## MG 22:6

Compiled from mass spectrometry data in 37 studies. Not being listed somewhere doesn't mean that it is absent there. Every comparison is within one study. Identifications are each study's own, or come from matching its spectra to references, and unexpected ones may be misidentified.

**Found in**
- blood plasma (Homo sapiens)  5 studies
- blood serum (Mus musculus)  5 studies
- blood plasma (Mus musculus)  3 studies
- heart (Mus musculus)  2 studies
- liver (Mus musculus)  2 studies
- lung (Mus musculus)  2 studies
- right ventricle (Rattus norvegicus)  2 studies
- MDCK cells (Canis lupus familiaris)  1 study
- skeletal muscle (Danio rerio)  1 study
- blood serum (Homo sapiens)  1 study
- liver (Homo sapiens)  1 study
- fallopian tube epithelial cells (Homo sapiens)  1 study
- ovarian cancer cells (Homo sapiens)  1 study
- liver (Macaca fascicularis)  1 study
- brain (Mus musculus)  1 study
- hindbrain (Mus musculus)  1 study
- cecal contents (Mus musculus)  1 study
- cecal contents (Mus musculus with Clostridioides difficile)  1 study
- epididymal adipose tissue (Mus musculus)  1 study
- cerebral cortex (Mus musculus)  1 study
- skeletal muscle (Mus musculus)  1 study
- feces (Mus musculus)  1 study
- liver tumor (Mus musculus)  1 study
- blood plasma (Mus musculus with Plasmodium chabaudi)  1 study
- cecum (Mus musculus with Escherichia coli)  1 study
- cecum (Mus musculus)  1 study
- cultured kidney cells (Mus musculus)  1 study
- colon contents (Mus musculus)  1 study
- lung (Mus musculus with Mycobacterium tuberculosis)  1 study
- colon mucosa (Mus musculus)  1 study
- stomach contents (Mus musculus)  1 study
- proximal small intestine contents (Mus musculus)  1 study
- mid small intestine contents (Mus musculus)  1 study
- distal small intestine contents (Mus musculus)  1 study
- gastrocnemius muscle (Mus musculus)  1 study
- hippocampus (Rattus norvegicus)  1 study
- blood plasma (Rattus norvegicus)  1 study

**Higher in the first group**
- Plasmodium chabaudi infection vs uninfected, in plasma of female NZO/HILtJ mice: 2.7× (n=10)
- SCD inhibitor CAY10566 vs vehicle, both on low oleic acid diet, in blood plasma of B16F10 melanoma-bearing C57BL/6 mice: 3.1× (n=6)
- fasted vs fed in TgL mice after tamoxifen, in serum of adult mice: 2.6× (n=4)
- STZ plus high-fat diet (STAM) vs control at 7 weeks of age, in serum of male C57BL/6 STAM-model mice at 7 weeks of age: 4.5× (n=5)
- 30 h after C. difficile challenge vs before challenge, in cecal content of cefoperazone-treated adult C57BL/6 mice: 2.1× (n=7)
- ozone vs air, both on control water, in lung tissue of adult male C57BL/6J mice: 2.4× (n=8)
- SC144 vs vehicle, both in monocrotaline rats, in right ventricular free wall of adult male rats: 2.2× (n=10)

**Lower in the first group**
- 12 weeks after Mycobacterium tuberculosis infection vs uninfected, in lung of adult female BALB/c mice: 2.2× (n=5)